**Protein content of a crude leaf lysate from Arabidopsis thaliana (rows 1–346 of 2775)**

Wild-type Arabidopsis leaves were homogenized directly and clarified by a low-speed spin to give a crude lysate of whole-leaf protein. In this study it served as the cellular reference against which the leaf apoplastic fluid was compared, to judge how well the apoplast had been enriched.

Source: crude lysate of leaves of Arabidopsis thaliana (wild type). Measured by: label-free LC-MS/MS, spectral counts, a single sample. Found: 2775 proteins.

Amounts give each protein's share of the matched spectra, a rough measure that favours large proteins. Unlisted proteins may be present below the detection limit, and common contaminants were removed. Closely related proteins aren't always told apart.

| Gene | Protein | Share (ppm) |
| --- | --- | --- |
| rbcL | Ribulose bisphosphate carboxylase large chain | 46000 |
| RBCS-1B | Ribulose bisphosphate carboxylase small subunit 1B, chloroplastic | 13000 |
| TKL-1 | Transketolase-1, chloroplastic | 12000 |
| PGK1 | Phosphoglycerate kinase 1, chloroplastic | 9000 |
| FBA2 | Fructose-bisphosphate aldolase 2, chloroplastic | 8700 |
| GLU1 | Ferredoxin-dependent glutamate synthase 1, chloroplastic/mitochondrial | 8200 |
| GAPB | Glyceraldehyde-3-phosphate dehydrogenase GAPB, chloroplastic | 7000 |
| GAPA1 | Glyceraldehyde-3-phosphate dehydrogenase GAPA1, chloroplastic | 6800 |
| RCA | Ribulose bisphosphate carboxylase/oxygenase activase, chloroplastic | 6800 |
| TGG1 | Myrosinase 1 | 6100 |
| BCA1 | Beta carbonic anhydrase 1, chloroplastic | 6100 |
| atpB | ATP synthase subunit beta, chloroplastic | 6000 |
| GLDP1 | Glycine dehydrogenase (decarboxylating) 1, mitochondrial | 5400 |
| MS1 | 5-methyltetrahydropteroyltriglutamate--homocysteine methyltransferase 1 | 5200 |
| GLN2 | Glutamine synthetase, chloroplastic/mitochondrial | 4900 |
| FBA1 | Fructose-bisphosphate aldolase 1, chloroplastic | 4900 |
| SAHH1 | Adenosylhomocysteinase 1 | 4800 |
| GLO2 | Glycolate oxidase 2 | 4700 |
| RBCS-1A | Ribulose bisphosphate carboxylase small subunit 1A, chloroplastic | 4600 |
| LOS1 | Elongation factor 2 | 4600 |
| At1g32060 | Phosphoribulokinase, chloroplastic | 4200 |
| LOX2 | Lipoxygenase 2, chloroplastic | 4000 |
| GAPC2 | Glyceraldehyde-3-phosphate dehydrogenase GAPC2, cytosolic | 4000 |
| ESM1 | GDSL esterase/lipase ESM1 | 4000 |
| CSP41B | Chloroplast stem-loop binding protein of 41 kDa b, chloroplastic | 3800 |
| BAS1 | 2-Cys peroxiredoxin BAS1, chloroplastic | 3800 |
| CPN60A1 | Chaperonin 60 subunit alpha 1, chloroplastic | 3800 |
| GGAT1 | Glutamate--glyoxylate aminotransferase 1 | 3700 |
| atpA | ATP synthase subunit alpha, chloroplastic | 3700 |
| TUFA | Elongation factor Tu, chloroplastic | 3500 |
| GDCST | Aminomethyltransferase, mitochondrial | 3400 |
| CLPC1 | Chaperone protein ClpC1, chloroplastic | 3300 |
| SHM1 | Serine hydroxymethyltransferase 1, mitochondrial | 3300 |
| HSP70-1 | Heat shock 70 kDa protein 1 | 3200 |
| CPN60B1 | Chaperonin 60 subunit beta 1, chloroplastic | 3100 |
| At3g55800 | Sedoheptulose-1,7-bisphosphatase, chloroplastic | 2900 |
| PPC2 | Phosphoenolpyruvate carboxylase 2 | 2900 |
| PSBP1 | Oxygen-evolving enhancer protein 2-1, chloroplastic | 2900 |
| CYP20-3 | Peptidyl-prolyl cis-trans isomerase CYP20-3, chloroplastic | 2900 |
| BCA2 | Beta carbonic anhydrase 2, chloroplastic | 2700 |
| HPR | Glycerate dehydrogenase HPR, peroxisomal | 2700 |
| AT5G36700.1 | 2-phosphoglycolate phosphatase 1 | 2700 |
| CFBP1 | Fructose-1,6-bisphosphatase 1, chloroplastic | 2700 |
| HSP70-6 | Heat shock 70 kDa protein 6, chloroplastic | 2600 |
| CAT2 | Catalase-2 | 2600 |
| TGG2 | Myrosinase 2 | 2600 |
| RPE | Ribulose-5-phosphate-3-epimerase, chloroplastic | 2600 |
| AGT1 | Serine--glyoxylate aminotransferase | 2600 |
| CSP41A | Chloroplast stem-loop binding protein of 41 kDa a, chloroplastic | 2500 |
| PREP1 | Presequence protease 1, chloroplastic/mitochondrial | 2500 |
| FBA8 | Fructose-bisphosphate aldolase 8, cytosolic | 2400 |
| CPEFG | Elongation factor G, chloroplastic | 2400 |
| ENO2 | Bifunctional enolase 2/transcriptional activator | 2300 |
| CORI3 | Cystine lyase CORI3 | 2300 |
| PSBQ1 | Oxygen-evolving enhancer protein 3-1, chloroplastic | 2300 |
| CTIMC | Triosephosphate isomerase, cytosolic | 2200 |
| CAT3 | Catalase-3 | 2200 |
| LPD1 | Dihydrolipoyl dehydrogenase 1, mitochondrial | 2200 |
| PETs | Polyprotein of EF-Ts, chloroplastic | 2200 |
| ADG2 | Glucose-1-phosphate adenylyltransferase large subunit 1, chloroplastic | 2100 |
| HSP90-2 | Heat shock protein 90-2 | 2100 |
| MPA1 | Puromycin-sensitive aminopeptidase | 2100 |
| MDH1 | Malate dehydrogenase 1, cytoplasmic | 2000 |
| GSTF9 | Glutathione S-transferase F9 | 2000 |
| VHA-A | V-type proton ATPase catalytic subunit A | 2000 |
| ASP5 | Aspartate aminotransferase, chloroplastic | 2000 |
| PSBO2 | Oxygen-evolving enhancer protein 1-2, chloroplastic | 1900 |
| GWD1 | Alpha-glucan water dikinase 1, chloroplastic | 1900 |
| CICDH | Cytosolic isocitrate dehydrogenase [NADP] | 1900 |
| HSP90-5 | Heat shock protein 90-5, chloroplastic | 1900 |
| OASB | Cysteine synthase, chloroplastic/chromoplastic | 1800 |
| PSBQ2 | Oxygen-evolving enhancer protein 3-2, chloroplastic | 1800 |
| RBCS-3B | Ribulose bisphosphate carboxylase small subunit 3B, chloroplastic | 1800 |
| PHS2 | Alpha-glucan phosphorylase 2, cytosolic | 1800 |
| ACT7 | Actin-7 | 1800 |
| GRF1 | 14-3-3-like protein GF14 chi | 1800 |
| TUBB5 | Tubulin beta-5 chain | 1800 |
| CHC2 | Clathrin heavy chain 2 | 1800 |
| ACO3 | Aconitate hydratase 3, mitochondrial | 1800 |
| MDAR1 | Monodehydroascorbate reductase 1, peroxisomal | 1700 |
| RPI3 | Probable ribose-5-phosphate isomerase 3, chloroplastic | 1700 |
| ADK1 | Adenosine kinase 1 | 1700 |
| SHM4 | Serine hydroxymethyltransferase 4 | 1700 |
| At1g04820 | TORTIFOLIA 2, tubulin alpha-4 chain | 1700 |
| APS1 | Glucose-1-phosphate adenylyltransferase small subunit, chloroplastic | 1700 |
| At5g08680 | ATP synthase subunit beta-3, mitochondrial | 1700 |
| DPE2 | 4-alpha-glucanotransferase DPE2 | 1700 |
| METK3 | S-adenosylmethionine synthase 3 | 1600 |
| VHA-B1 | V-type proton ATPase subunit B1 | 1600 |
| GAPA2 | Glyceraldehyde-3-phosphate dehydrogenase GAPA2, chloroplastic | 1600 |
| METK4 | S-adenosylmethionine synthase 4 | 1600 |
| NIT1 | Nitrilase 1 | 1600 |
| APX1 | L-ascorbate peroxidase 1, cytosolic | 1600 |
| OASA1 | Cysteine synthase 1 | 1600 |
| At1g70730 | Probable phosphoglucomutase, cytoplasmic 2 | 1600 |
| DHAR1 | Glutathione S-transferase DHAR1, mitochondrial | 1600 |
| PGK3 | Phosphoglycerate kinase 3, cytosolic | 1500 |
| MTHFR1 | Methylenetetrahydrofolate reductase (NADH) 1 | 1500 |
| GEP | Probable glutamyl endopeptidase, chloroplastic | 1500 |
| PGMP | Phosphoglucomutase, chloroplastic | 1500 |
| At1g07940 | Elongation factor 1-alpha | 1500 |
| UGP2 | UTP--glucose-1-phosphate uridylyltransferase 2 | 1500 |
| OOP | Organellar oligopeptidase A, chloroplastic/mitochondrial | 1500 |
| ANN1 | Annexin D1 | 1500 |
| TPP2 | Tripeptidyl-peptidase 2 | 1500 |
| PMDH2 | Malate dehydrogenase 2, peroxisomal | 1500 |
| GSTF2 | Glutathione S-transferase F2 | 1400 |
| ALDH11A3 | NADP-dependent glyceraldehyde-3-phosphate dehydrogenase | 1400 |
| MDAR5 | Monodehydroascorbate reductase, chloroplastic/mitochondrial | 1400 |
| LAP1 | Leucine aminopeptidase 1 | 1400 |
| At2g37660 | Uncharacterized protein At2g37660, chloroplastic | 1400 |
| EIF4A1 | Eukaryotic initiation factor 4A-1 | 1400 |
| NIR1 | Ferredoxin--nitrite reductase, chloroplastic | 1400 |
| ADH2 | Alcohol dehydrogenase class-3 | 1400 |
| AT1G29910.1 | LIGHT HARVESTING CHLOROPHYLL A/B BINDING PROTEIN 1.2, chlorophyll A/B binding protein 3 | 1400 |
| RD29A | Low-temperature-induced 78 kDa protein | 1400 |
| TIG | Trigger factor-like protein TIG, Chloroplastic | 1300 |
| HSP70-15 | Heat shock 70 kDa protein 15 | 1300 |
| PRXIIE | Peroxiredoxin-2E, chloroplastic | 1300 |
| LFNR1 | Ferredoxin--NADP reductase, leaf isozyme 1, chloroplastic | 1300 |
| NADP-ME2 | NADP-dependent malic enzyme 2 | 1300 |
| CPN20 | 20 kDa chaperonin, chloroplastic | 1300 |
| GAD2 | Glutamate decarboxylase 2 | 1300 |
| ISPG | 4-hydroxy-3-methylbut-2-en-1-yl diphosphate synthase (ferredoxin), chloroplastic | 1300 |
| CDC48A | Cell division control protein 48 homolog A | 1300 |
| GLYK | D-glycerate 3-kinase, chloroplastic | 1300 |
| PPA6 | Soluble inorganic pyrophosphatase 6, chloroplastic | 1300 |
| GSA2 | Glutamate-1-semialdehyde 2,1-aminomutase 2, chloroplastic | 1200 |
| LFNR2 | Ferredoxin--NADP reductase, leaf isozyme 2, chloroplastic | 1200 |
| AOR | NADPH-dependent alkenal/one oxidoreductase, chloroplastic | 1200 |
| CPX1 | Coproporphyrinogen-III oxidase 1, chloroplastic | 1200 |
| FDH1 | Formate dehydrogenase, chloroplastic/mitochondrial | 1200 |
| CYFBP | Fructose-1,6-bisphosphatase, cytosolic | 1200 |
| GLO1 | Glycolate oxidase 1 | 1200 |
| At2g07698 | ATP synthase subunit alpha, mitochondrial | 1200 |
| TRX3 | Thioredoxin H3 | 1200 |
| RACK1A | Small ribosomal subunit protein RACK1z | 1200 |
| PLDALPHA1 | Phospholipase D alpha 1 | 1200 |
| FBA5 | Fructose-bisphosphate aldolase 5, cytosolic | 1200 |
| SBT1.4 | Subtilisin-like protease SBT1.4 | 1200 |
| At1g53240 | Malate dehydrogenase 1, mitochondrial | 1200 |
| CARB | Carbamoyl phosphate synthase arginine-specific large chain, chloroplastic | 1200 |
| At1g29880 | Glycine--tRNA ligase, mitochondrial 1 | 1200 |
| LHCB5 | Chlorophyll a-b binding protein CP26, chloroplastic | 1200 |
| CBBY | CBBY-like protein | 1200 |
| AMY3 | Alpha-amylase 3, chloroplastic | 1200 |
| At3g55410 | 2-oxoglutarate dehydrogenase, E1 subunit-like protein | 1200 |
| GSTF8 | Glutathione S-transferase F8, chloroplastic | 1200 |
| THI1 | Thiamine thiazole synthase, chloroplastic | 1100 |
| ARGAH2 | Arginase 2, chloroplastic/mitochondrial | 1100 |
| TIM | Triosephosphate isomerase, chloroplastic | 1100 |
| CHLI1 | Magnesium-chelatase subunit ChlI-1, chloroplastic | 1100 |
| CYSC1 | Bifunctional L-3-cyanoalanine synthase/cysteine synthase C1, mitochondrial | 1100 |
| CP29B | RNA-binding protein CP29B, chloroplastic | 1100 |
| At4g18440 | Adenylosuccinate lyase | 1100 |
| PGI1 | Glucose-6-phosphate isomerase 1, chloroplastic | 1100 |
| ACO1 | Aconitate hydratase 1 | 1100 |
| HCF136 | Photosystem II stability/assembly factor HCF136, chloroplastic | 1100 |
| APM1 | Aminopeptidase M1 | 1100 |
| SIR | Assimilatory sulfite reductase (ferredoxin), chloroplastic | 1100 |
| ENODL2 | Early nodulin-like protein 2 | 1100 |
| GLN1-2 | Glutamine synthetase cytosolic isozyme 1-2 | 1100 |
| PHS1 | Alpha-glucan phosphorylase 1 | 1100 |
| At5g58330 | Malate dehydrogenase [NADP], chloroplastic | 1100 |
| At4g23670 | Bet v I/Major latex protein domain-containing protein | 1100 |
| RPL1 | Large ribosomal subunit protein uL1c | 1100 |
| At1g13930 | Nodulin-related protein 2 | 1100 |
| At3g58610 | Ketol-acid reductoisomerase, chloroplastic | 1100 |
| CYP19-1 | Peptidyl-prolyl cis-trans isomerase CYP19-1 | 1000 |
| PGM1 | 2,3-bisphosphoglycerate-independent phosphoglycerate mutase 1 | 1000 |
| CSY4 | Citrate synthase 4, mitochondrial | 1000 |
| EMB86 | Alanine--tRNA ligase, chloroplastic/mitochondrial | 1000 |
| RPS1 | Small ribosomal subunit protein bS1c | 1000 |
| THFS | Formate--tetrahydrofolate ligase | 1000 |
| HSP70-3 | Heat shock 70 kDa protein 3 | 1000 |
| CAC2 | Biotin carboxylase, chloroplastic | 990 |
| DXR | 1-deoxy-D-xylulose 5-phosphate reductoisomerase, chloroplastic | 990 |
| PURA | Adenylosuccinate synthetase, chloroplastic | 990 |
| GSTU19 | Glutathione S-transferase U19 | 990 |
| BGLU18 | Beta-D-glucopyranosyl abscisate beta-glucosidase | 980 |
| GSTU20 | Glutathione S-transferase U20 | 970 |
| CYP18-3 | Peptidyl-prolyl cis-trans isomerase CYP18-3 | 960 |
| HEME2 | Uroporphyrinogen decarboxylase 2, chloroplastic | 950 |
| HEMC | Porphobilinogen deaminase, chloroplastic | 940 |
| IIL1 | 3-isopropylmalate dehydratase large subunit, chloroplastic | 930 |
| GPX1 | Phospholipid hydroperoxide glutathione peroxidase 1, chloroplastic | 930 |
| CP31A | 31 kDa ribonucleoprotein, chloroplastic | 930 |
| ASP1 | Aspartate aminotransferase, mitochondrial | 920 |
| PDX11 | Pyridoxal 5'-phosphate synthase subunit PDX1.1 | 920 |
| ASP2 | Aspartate aminotransferase, cytoplasmic isozyme 1 | 920 |
| VHA-E1 | V-type proton ATPase subunit E1 | 910 |
| PDIL1-1 | Protein disulfide isomerase-like 1-1 | 900 |
| GWD3 | Phosphoglucan, water dikinase, chloroplastic | 900 |
| RPL4A | Large ribosomal subunit protein uL4z | 900 |
| CLPP4 | ATP-dependent Clp protease proteolytic subunit 4, chloroplastic | 900 |
| MOD1 | Enoyl-[acyl-carrier-protein] reductase [NADH], chloroplastic | 900 |
| SBP2 | Selenium-binding protein 2 | 900 |
| DHAD | Dihydroxy-acid dehydratase, chloroplastic | 890 |
| At1g74260 | Probable phosphoribosylformylglycinamidine synthase, chloroplastic/mitochondrial | 890 |
| ACR11 | ACT domain-containing protein ACR11 | 890 |
| GLDP2 | Glycine dehydrogenase (decarboxylating) 2, mitochondrial | 890 |
| NDK1 | Nucleoside diphosphate kinase 1 | 890 |
| At1g23190 | Probable phosphoglucomutase, cytoplasmic 1 | 890 |
| At1g56190 | Phosphoglycerate kinase 2, chloroplastic | 890 |
| CPN60 | Chaperonin CPN60, mitochondrial | 880 |
| MET1 | Protein MET1, chloroplastic | 880 |
| At2g20420 | Succinate--CoA ligase [ADP-forming] subunit beta, mitochondrial | 880 |
| RPL9B | Large ribosomal subunit protein uL6z/uL6y | 870 |
| TUBB4 | Tubulin beta-4 chain | 870 |
| SPP2 | Probable sucrose-phosphatase 2 | 870 |
| COR15B | Protein COLD-REGULATED 15B, chloroplastic | 870 |
| HSP70-10 | Heat shock 70 kDa protein 10, mitochondrial | 870 |
| ATPD | ATP synthase subunit delta, chloroplastic | 870 |
| ARP1 | Large ribosomal subunit protein uL3z | 860 |
| ATPC1 | ATP synthase gamma chain 1, chloroplastic | 860 |
| EMB2360 | Glutathione reductase, chloroplastic | 860 |
| ACT2 | Actin-2 | 860 |
| RPL12A | Large ribosomal subunit protein bL12cz | 850 |
| BAM3 | Beta-amylase 3, chloroplastic | 850 |
| ALDH5F1 | Succinate-semialdehyde dehydrogenase, mitochondrial | 850 |
| UBA1 | Ubiquitin-activating enzyme E1 1 | 840 |
| GER3 | Germin-like protein subfamily 3 member 3 | 830 |
| MS2 | 5-methyltetrahydropteroyltriglutamate--homocysteine methyltransferase 2 | 830 |
| GDPDL1 | Glycerophosphodiester phosphodiesterase GDPDL1 | 820 |
| DAP | LL-diaminopimelate aminotransferase, chloroplastic | 820 |
| APS2 | ATP sulfurylase 2 | 820 |
| BAM2 | Beta-amylase 2, chloroplastic | 820 |
| HSP70-7 | Heat shock 70 kDa protein 7, chloroplastic | 820 |
| RHM1 | Trifunctional UDP-glucose 4,6-dehydratase/UDP-4-keto-6-deoxy-D-glucose 3,5-epimerase/UDP-4-keto-L-rhamnose-reductase RHM1 | 820 |
| ACLB-1 | ATP-citrate synthase beta chain protein 1 | 820 |
| GLX1 | Lactoylglutathione lyase GLX1 | 810 |
| At5g28840 | GDP-mannose 3,5-epimerase | 810 |
| RPSaA | Small ribosomal subunit protein uS2z | 800 |
| psaD1 | Photosystem I reaction center subunit II-1, chloroplastic | 800 |
| DHAR3 | Glutathione S-transferase DHAR3, chloroplastic | 800 |
| AAC1 | ADP,ATP carrier protein 1, mitochondrial | 800 |
| At5g02240 | Uncharacterized protein At5g02240 | 790 |
| AKR2A | Ankyrin repeat domain-containing protein 2A | 790 |
| SDH | Sorbitol dehydrogenase | 790 |
| PPC1 | Phosphoenolpyruvate carboxylase 1 | 790 |
| APXS | L-ascorbate peroxidase S, chloroplastic/mitochondrial | 780 |
| At3g47520 | Malate dehydrogenase, chloroplastic | 780 |
| AXS2 | UDP-D-apiose/UDP-D-xylose synthase 2 | 780 |
| PFP-ALPHA1 | Pyrophosphate--fructose 6-phosphate 1-phosphotransferase subunit alpha 1 | 780 |
| RPL7B | Large ribosomal subunit protein uL30y | 780 |
| TCTP1 | Translationally-controlled tumor protein 1 | 770 |
| At2g19940 | Probable N-acetyl-gamma-glutamyl-phosphate reductase, chloroplastic | 770 |
| ALDH2B4 | Aldehyde dehydrogenase family 2 member B4, mitochondrial | 770 |
| At3g23600 | Dienelactone hydrolase domain-containing protein | 770 |
| At4g38220 | aquaporin interactor | 770 |
| ACO2 | Aconitate hydratase 2, mitochondrial | 760 |
| FBA6 | Fructose-bisphosphate aldolase 6, cytosolic | 760 |
| At3g26450 | Major latex protein, putative | 760 |
| TIP1-2 | Aquaporin TIP1-2 | 760 |
| rps3 | Small ribosomal subunit protein uS3c | 760 |
| PSBO1 | Oxygen-evolving enhancer protein 1-1, chloroplastic | 760 |
| At2g43945 | Cysteine sulfinate desulfinase/cysteine desulfurase and related enzymes | 750 |
| CYP74A | Allene oxide synthase, chloroplastic | 750 |
| LPD2 | Dihydrolipoyl dehydrogenase 2, chloroplastic | 750 |
| NAD-ME2 | NAD-dependent malic enzyme 2, mitochondrial | 750 |
| SUR1 | S-alkyl-thiohydroximate lyase SUR1 | 750 |
| MDAR2 | Monodehydroascorbate reductase 2 | 750 |
| ALDH10A8 | Aminoaldehyde dehydrogenase ALDH10A8, chloroplastic | 750 |
| GGAT2 | Glutamate--glyoxylate aminotransferase 2 | 740 |
| MSD1 | Superoxide dismutase [Mn] 1, mitochondrial | 740 |
| RPP2B | Large ribosomal subunit protein P2y | 740 |
| RPS27AB | Ubiquitin-ribosomal protein eS31y fusion protein | 740 |
| TS1 | Threonine synthase 1, chloroplastic | 740 |
| RPN1A | 26S proteasome non-ATPase regulatory subunit 2 homolog A | 740 |
| KIN2 | Stress-induced protein KIN2 | 740 |
| CYP38 | Peptidyl-prolyl cis-trans isomerase CYP38, chloroplastic | 730 |
| NTRC | NADPH-dependent thioredoxin reductase 3 | 730 |
| AT1G10630.2 | ADP-ribosylation factor A1F | 730 |
| CP12-1 | Calvin cycle protein CP12-1, chloroplastic | 730 |
| WIN1 | Acetylornithine aminotransferase, chloroplastic/mitochondrial | 730 |
| VLN2 | Villin-2 | 730 |
| PGD2 | 6-phosphogluconate dehydrogenase, decarboxylating 2 | 730 |
| OVA6 | Proline--tRNA ligase, chloroplastic/mitochondrial | 730 |
| RPS4B | Small ribosomal subunit protein eS4y | 730 |
| GRF10 | 14-3-3-like protein GF14 epsilon | 720 |
| GLT1 | Glutamate synthase 1 [NADH], chloroplastic | 720 |
| FUM2 | Fumarate hydratase 2 | 720 |
| At3g52990 | Pyruvate kinase | 710 |
| LYSA2 | Diaminopimelate decarboxylase 2, chloroplastic | 710 |
| RPS3A | Small ribosomal subunit protein uS3z | 710 |
| AIG2B | Protein AIG2 B | 710 |
| PATL1 | Patellin-1 | 710 |
| GRF3 | 14-3-3-like protein GF14 psi | 700 |
| AT5G17710.2 | embryo defective 1241, Chloroplast GrpE 1 | 700 |
| At1g09310 | SVB-like | 700 |
| At1g29670 | GDSL esterase/lipase At1g29670 | 700 |
| ALATS | Alanine--tRNA ligase | 700 |
| UBP12 | Ubiquitin C-terminal hydrolase 12 | 700 |
| NMT2 | Phosphoethanolamine N-methyltransferase 2 | 700 |
| DRT112 | Plastocyanin major isoform, chloroplastic | 700 |
| RPL5 | Large ribosomal subunit protein uL5c | 690 |
| AER | NADPH-dependent oxidoreductase 2-alkenal reductase | 690 |
| UGD2 | UDP-glucose 6-dehydrogenase 2 | 690 |
| RPS5A | Small ribosomal subunit protein uS7z | 680 |
| PRXQ | Peroxiredoxin Q, chloroplastic | 680 |
| SS1 | Starch synthase 1, chloroplastic/amyloplastic | 680 |
| YchF1 | Obg-like ATPase 1 | 680 |
| E1 ALPHA | Pyruvate dehydrogenase E1 component subunit alpha-1, mitochondrial | 680 |
| RPL6 | Large ribosomal subunit protein uL6c | 680 |
| PCAP1 | Plasma membrane-associated cation-binding protein 1 | 680 |
| AHA1 | ATPase 1, plasma membrane-type | 680 |
| TRXM2 | Thioredoxin M2, chloroplastic | 680 |
| RPL7AB | Large ribosomal subunit protein eL8y | 670 |
| At1g03680 | Thioredoxin M1, chloroplastic | 670 |
| SQD1 | UDP-sulfoquinovose synthase, chloroplastic | 670 |
| GSTL3 | Glutathione S-transferase L3 | 670 |
| SOX | Sulfite oxidase | 660 |
| KAS1 | 3-oxoacyl-[acyl-carrier-protein] synthase I, chloroplastic | 660 |
| PGD3 | 6-phosphogluconate dehydrogenase, decarboxylating 3, chloroplastic | 660 |
| BCA4 | Beta carbonic anhydrase 4 | 660 |
| PDH-E1 ALPHA | Pyruvate dehydrogenase E1 component subunit alpha-3, chloroplastic | 660 |
| HEME1 | Uroporphyrinogen decarboxylase 1, chloroplastic | 660 |
| At1g21680 | DPP6 N-terminal domain-like protein | 650 |
| SVR3 | Putative elongation factor TypA-like SVR3, chloroplastic | 650 |
| At3g13930 | Dihydrolipoyllysine-residue acetyltransferase component 2 of pyruvate dehydrogenase complex, mitochondrial | 650 |
| RD21A | Cysteine proteinase RD21A | 640 |
| IMDH3 | 3-isopropylmalate dehydrogenase 3, chloroplastic | 640 |
| RCCR | Red chlorophyll catabolite reductase, chloroplastic | 640 |
| GLYR1 | Glyoxylate/succinic semialdehyde reductase 1 | 640 |
| RPS8A | Small ribosomal subunit protein eS8z | 640 |
| CAD9 | Probable cinnamyl alcohol dehydrogenase 9 | 640 |
| PPDK | Pyruvate, phosphate dikinase 1, chloroplastic | 640 |
| PAP26 | Bifunctional purple acid phosphatase 26 | 640 |
| CLPB3 | Chaperone protein ClpB3, chloroplastic | 640 |
| At2g27680 | At2g27680/F15K20.22 | 630 |
| DSP4 | Phosphoglucan phosphatase DSP4, chloroplastic | 630 |
| AT5G19770.1 | tubulin alpha-3 | 630 |
| POP2 | Gamma-aminobutyrate transaminase POP2, mitochondrial | 630 |
| RPL18AB | Large ribosomal subunit protein eL20y | 630 |
| RPL10 | Large ribosomal subunit protein uL10c | 620 |
| RBG7 | Glycine-rich RNA-binding protein 7 | 620 |
| BIP2 | Heat shock 70 kDa protein BIP2 | 620 |
| MTHFR2 | Methylenetetrahydrofolate reductase (NADH) 2 | 620 |
| RPL13AB | Large ribosomal subunit protein uL13y | 620 |
| OVA2 | Isoleucine--tRNA ligase, chloroplastic/mitochondrial | 620 |
| At1g09620 | Leucine--tRNA ligase, cytoplasmic | 620 |
| At5g66530 | glucose-6-phosphate 1-epimerase | 620 |
| AKHSDH1 | Bifunctional aspartokinase/homoserine dehydrogenase 1, chloroplastic | 620 |
| FAMT | Farnesoic acid carboxyl-O-methyltransferase | 620 |
| TL29 | Thylakoid lumenal 29 kDa protein, chloroplastic | 620 |
| GSTF10 | Glutathione S-transferase F10 | 620 |

Rubisco leads the list, followed by Calvin-cycle enzymes (transketolase, phosphoglycerate kinase, aldolases, glyceraldehyde-3-phosphate dehydrogenases, phosphoribulokinase) and Rubisco activase, with photorespiratory enzymes (glycine decarboxylase, serine hydroxymethyltransferase, glycolate oxidase, catalase) also present. Chloroplast ATP synthase, chaperonins and the myrosinases of the glucosinolate defense system are also abundant, as expected for green leaf tissue.